## CLUH (Clustered mitochondria protein homolog) in Oryctolagus cuniculus

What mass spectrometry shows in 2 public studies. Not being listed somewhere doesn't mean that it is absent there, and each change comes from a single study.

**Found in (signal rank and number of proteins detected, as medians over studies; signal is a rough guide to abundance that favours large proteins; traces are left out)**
* heart left ventricle	no. 680 of 4300 (1 study)
* liver (Oryctolagus cuniculus with Rabbit haemorrhagic disease virus)	no. 500 of 1200 (1 study)
* liver	no. 550 of 1100 (1 study)